# PDGFRL Platelet-derived growth factor receptor-like protein, Homo sapiens

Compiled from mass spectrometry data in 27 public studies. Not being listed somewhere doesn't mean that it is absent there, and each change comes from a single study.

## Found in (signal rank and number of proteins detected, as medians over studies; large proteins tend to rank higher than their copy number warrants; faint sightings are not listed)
- inner annulus fibrosus; rank 150 of 970 (1 study)
- NP/inner annulus fibrosus; rank 150 of 990 (1 study)
- nucleus pulposus; rank 150 of 830 (1 study)
- outer annulus fibrosus; rank 280 of 1500 (1 study)
- articular cartilage; rank 550 of 3800 (2 studies, 260 to 840)
- midbrain organoids; rank 930 of 6300 (1 study)
- meninges; rank 1400 of 3100 (1 study)
- skin; rank 1800 of 4500 (2 studies, 1700 to 1800)
- temporal artery; rank 1800 of 4200 (1 study)
- occipital artery; rank 1800 of 4200 (1 study)
- iPSC-derived cardioids; rank 2400 of 4600 (1 study)
- thoracic aorta; rank 4500 of 6800 (1 study)
- breast; rank 4700 of 7300 (1 study)
- JJN-3 cells; rank 5200 of 8400 (1 study)
- lung; rank 5800 of 9800 (2 studies, 4400 to 7200)
- NCI-H660 cells; rank 5800 of 9500 (1 study)

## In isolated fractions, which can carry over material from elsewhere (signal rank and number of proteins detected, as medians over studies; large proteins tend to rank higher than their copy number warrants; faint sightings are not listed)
- pancreatic stellate cells, culture medium; rank 270 of 1100 (1 study)
- WI-26 fibroblasts, culture medium; rank 460 of 2000 (1 study)

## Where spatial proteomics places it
- nucleus (UniProt gives secreted); NCI-H1568 cells

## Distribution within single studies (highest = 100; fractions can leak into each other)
- lung cancer cell lines culture medium 100, cancer-associated fibroblasts culture medium 58, pancreatic cancer cell lines culture medium 51, colorectal cancer cell lines culture medium 51

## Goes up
- differentiated glioma cells vs glioma stem-like cells [conditioned medium of patient-derived human glioblastoma cell lines MGG4, MGG6 and MGG8]: quantified only in differentiated cells (n=3)
- LYN knockout vs wild type [secreted proteins in serum-free conditioned medium of human HS-5 bone marrow stromal cells]: quantified only in LYN KO (n=3)
- tRNALeu(TAA) transfection vs no tRNA, both with 100 nM camptothecin [human TOV-112D ovarian cancer cells treated with transfection reagent]: 2.2x (n=3)
- GRASP55 knockout vs wild type [secreted proteins in culture medium of human WI-26 fibroblasts]: 2x (n=4)

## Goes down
- vaccinia virus 18 h vs 18 h mock [human HFFF-TERT fibroblasts]: 2.2x (n=3)
- TGF-β1 vs untreated [conditioned medium of human LX-2 hepatic stellate cell line]: 1.8x (n=4)
- KANSL2 overexpression vs empty-vector control [human NCI-H929 multiple myeloma cells]: 1.4x (n=4)
- 12 h after enzymatic dissociation vs undissociated monolayer [human induced pluripotent stem cell-derived retinal pigment epithelium monolayers]: 2.1x (n=3)
- 48 h after enzymatic dissociation vs undissociated monolayer [human induced pluripotent stem cell-derived retinal pigment epithelium monolayers]: 1.7x (n=3)
- reconditioning with whole blood vs decellularized [tissue-engineered human veins]: 1.5x (n=15)

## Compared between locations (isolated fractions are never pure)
- subacromial bursa vs supraspinatus tendon [Homo sapiens]: 2.9x lower (n=7)